**Mus musculus BRCA1-associated RING domain protein 1 (Bard1)**

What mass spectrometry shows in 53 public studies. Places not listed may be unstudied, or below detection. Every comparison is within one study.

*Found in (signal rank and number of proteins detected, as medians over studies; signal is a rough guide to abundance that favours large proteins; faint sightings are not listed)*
  B cells; rank 2600 of 7500 (1 study)
  CGR8 cells; rank 2700 of 6000 (1 study)
  pluripotent stem cells; rank 3000 of 7000 (1 study)
  embryonic stem cells; rank 3100 of 7200 (7 studies, 1800 to 4700)
  Th17 cells; rank 2900 of 6000 (1 study)
  embryonic fibroblasts; rank 3500 of 6600 (2 studies, 1800 to 5200)
  CD8+ T cells; rank 3800 of 6800 (2 studies, 3300 to 4300)
  B16-F10 cells; rank 4200 of 7400 (1 study)
  lymph node T cells; rank 4200 of 7000 (1 study)
  E0771 cells; rank 3900 of 6000 (1 study)
  MIN6 cells; rank 4700 of 8300 (1 study)
  ML-1 cells; rank 4300 of 7000 (1 study)
  Hepa 1-6 cells; rank 4600 of 7800 (1 study)
  CD4+ T cells; rank 4400 of 6900 (2 studies, 3900 to 4900)
  spermatocytes; rank 4500 of 7000 (1 study)
  T cells; rank 4800 of 7400 (1 study)
  blood progenitor cells; rank 5100 of 8300 (1 study)
  somites; rank 5100 of 7800 (1 study)
  posterior presomitic mesoderm; rank 5200 of 7800 (1 study)
  spermatogonia; rank 5000 of 7300 (1 study)
  IMG microglial cells; rank 5300 of 8100 (1 study)

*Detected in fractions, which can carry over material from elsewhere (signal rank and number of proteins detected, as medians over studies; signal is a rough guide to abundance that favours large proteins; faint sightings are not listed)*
  embryonic stem cells, nuclear extract; rank 1000 of 3800 (1 study)
  embryonic stem cells, chromatin; rank 1300 of 6100 (2 studies, 980 to 1600)
  embryonic stem cells, nucleus; rank 1200 of 4900 (2 studies, 590 to 1700)
  pluripotent stem cells, chromatin; rank 1400 of 5600 (1 study)

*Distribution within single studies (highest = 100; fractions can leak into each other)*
  fractions of neural stem cells: nucleus 100, whole 25, cytosol 12

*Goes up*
  B cells purified from lymph nodes of adult C57BL/6 mice; anti-CD40 + IL-4 (40 h) vs naive: quantified only in CD40 + IL-4 (n=3)
  B cells purified from lymph nodes of adult C57BL/6 mice; anti-IgM + anti-CD40 (40 h) vs naive: quantified only in IgM + CD40 (n=3)
  B cells purified from lymph nodes of adult C57BL/6 mice; anti-IgM + anti-CD40 + IL-4 (40 h) vs naive: quantified only in IgM + CD40 + IL-4 (n=3)
  B cells purified from lymph nodes of adult C57BL/6 mice; anti-IgM + IL-4 (40 h) vs naive: quantified only in IgM + IL-4 (n=3)
  activated OT-1 CD8 T cells expanded in culture from mouse lymph nodes, fixed and sorted by cell cycle phase; late G1 (high phospho-Rb) vs G0/early G1 (low phospho-Rb): 2.4-fold (n=3)
  CD8+ T cells from wild-type mice; CD3/CD28 stimulation for 48 h vs not stimulated, Foxk1 knockout: quantified only in KO 48 h (n=4)
  mouse embryonic fibroblasts and early iPSC colonies during reprogramming with Yamanaka factors; CYLD-deficient vs wild-type, day 4 of reprogramming: 2.1-fold (n=3)
  mouse embryonic fibroblasts and early iPSC colonies during reprogramming with Yamanaka factors; day 3 vs day 0 of reprogramming, CYLD-deficient: 2-fold (n=3)
  chromatin purified by SPACE from 46C mouse embryonic stem cells; 2i + LIF medium vs serum + LIF medium: 2.7-fold (n=2)
  mouse MH22a hepatoma cells; tirapazamine-resistant subline (kept in 5 µM tirapazamine) vs parental line: 1.7-fold (n=3)
  sorted male germ cells from mouse testis; round spermatids vs late diplotene spermatocytes: 3.6-fold (n=3)

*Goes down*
  primary B cells from mouse lymph nodes, activated in culture; rapamycin vs no rapamycin, both with anti-IgM + anti-CD40 + IL-4: quantified only in IgM+CD40+IL-4 (n=3)
  splenic CD23+ B cells from mice, purified and stimulated in vitro; TLR9 ligand added vs none, in wild-type B cells stimulated with anti-IgM and anti-CD40: 1.4-fold (n=4)
  splenic CD23+ B cells from mice, purified and stimulated in vitro; TLR9 ligand added vs none, in Rock1 knockout B cells stimulated with anti-IgM and anti-CD40: 1.5-fold (n=4)
  subcellular fractions of mouse Ba/F3 cells expressing FLT3-ITD in the juxtamembrane domain; midostaurin (100 nM, 24 h) vs untreated: 2.9-fold (n=3)
  mouse embryonic stem cells (E14TG2a) differentiated towards epiblast-like cells; 72 h of epiblast-like cell induction vs untreated: 1.6-fold (n=4)
  mouse E14Tg2a embryonic stem cells; serum/LIF steady state vs 2iL ground state: 2.7-fold (n=3)
  mouse E14Tg2a embryonic stem cells; epiblast-like stem cells (72 h) vs 2iL ground state: quantified only in 2iL ground state (n=3)
  mouse E14Tg2a embryonic stem cells; 2iL to serum/LIF for 1 day vs 2iL: quantified only in 2iL ground state (n=3)
  mouse E14Tg2a embryonic stem cells; 2iL to serum/LIF for 3 days vs 2iL: quantified only in 2iL ground state (n=3)
  mouse embryonic stem cell-derived gastruloids; 72 h vs 0 h: 1.7-fold (n=3)
  mouse embryonic stem cell-derived gastruloids; 120 h vs 0 h: 1.6-fold (n=3)
  MutuDC dendritic cell line from mouse; CpG vs mock: 1.7-fold (n=3)
  RAW264.7-Dox-Cas9 mouse macrophage cells with Cas9 induced by doxycycline; LPS vs untreated, in ROSA control knockout cells: 2.4-fold (n=3)
  sorted male germ cells from mouse testis; early diplotene vs late pachytene spermatocytes: 3-fold (n=3)
  in vitro-expanded IL-17-producing γδ T cells from mouse lymph nodes; IL-1β and IL-23 (psoriatic) vs IL-7 alone (homeostatic): 1.6-fold (n=12)

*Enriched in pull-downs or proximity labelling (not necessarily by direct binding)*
  anti-HA pull-downs from mouse B3 pre-B cells; HA-IKZF1 wild-type pull-down vs control cells pull-down: quantified only in IKZF1 wild type (n=3)
  streptavidin pull-downs of EdU-labelled DNA-bound proteins from murine polyomavirus-infected C57 mouse embryonic fibroblasts; EdU pulse-chase (2 h) vs DMSO control with 2 h chase: quantified only in Chase EdU (n=5)
  streptavidin pull-downs after antibody-targeted ProtA-Turbo biotinylation in mouse embryonic stem cells; H3K9me3-targeted ProtA-Turbo vs IgG-targeted control, in Suv39h wild-type cells: 2.2-fold (n=2)
  streptavidin pull-downs after antibody-targeted ProtA-Turbo biotinylation in mouse embryonic stem cells; H3K9me3-targeted ProtA-Turbo vs IgG-targeted control, in Suv39h1/2 double knockout cells: 2-fold (n=3)

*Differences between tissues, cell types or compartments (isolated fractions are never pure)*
  mouse neural stem cells; nucleus vs whole cell input: 3.4-fold higher (n=4)
  mouse neural stem cells; nucleus vs cytosol: 7.8-fold higher (n=4)

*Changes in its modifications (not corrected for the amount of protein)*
  S368 phosphorylation (O70445): mouse embryonic stem cells (E14TG2a) differentiated towards epiblast-like cells; 5 min of epiblast-like cell induction vs untreated: 3.9-fold higher (n=4)
  S368 phosphorylation (O70445): mouse embryonic stem cells (E14TG2a) differentiated towards epiblast-like cells; 30 min of epiblast-like cell induction vs untreated: 3.2-fold higher (n=4)
  S378 phosphorylation (O70445): mouse Ba/F3 pro-B cells expressing JAK2; JAK2 V617F vs wild-type JAK2, both untreated: 2.7-fold higher (n=4)
  S378 phosphorylation (O70445): mouse embryonic stem cells (E14TG2a) differentiated towards epiblast-like cells; 72 h of epiblast-like cell induction vs untreated: 2.3-fold lower (n=4)
  S378 phosphorylation (O70445): mouse embryonic stem cells grown in SILAC medium; etoposide (0.5 µM, 4 h) vs untreated: 1.9-fold lower (n=2)
  T381 phosphorylation (O70445): mouse Ba/F3 pro-B cells expressing JAK2; JAK2 V617F vs wild-type JAK2, both untreated: 2.9-fold higher (n=4)
  T381 phosphorylation (O70445): mouse Ba/F3 pro-B cells expressing JAK2; ruxolitinib and EPO vs EPO alone, wild-type JAK2: 2.7-fold higher (n=4)
  T381 phosphorylation (O70445): ULK1/ULK2 double knockout mouse embryonic fibroblasts; HBSS starvation (1 h) vs fed DMEM, in ULK1-re-expressing cells: 1.6-fold higher (n=5)
  T381 phosphorylation (O70445): mouse Hepa 1-6 hepatoma cells; 11,12-EET vs DMSO vehicle, 5 min: 4.6-fold lower (n=4)